Haloferax volcanii ndh2 (probable NADH dehydrogenase)

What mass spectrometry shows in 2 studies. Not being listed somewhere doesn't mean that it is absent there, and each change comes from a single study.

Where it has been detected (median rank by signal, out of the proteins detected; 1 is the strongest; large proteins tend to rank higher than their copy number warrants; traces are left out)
- cultured cells  #800 of 2200 (1 study)

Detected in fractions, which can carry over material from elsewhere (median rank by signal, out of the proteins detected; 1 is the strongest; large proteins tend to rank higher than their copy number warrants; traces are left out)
- cultured cells, membranes  #550 of 2200 (1 study)
- cultured cells, soluble fraction  #560 of 2200 (1 study)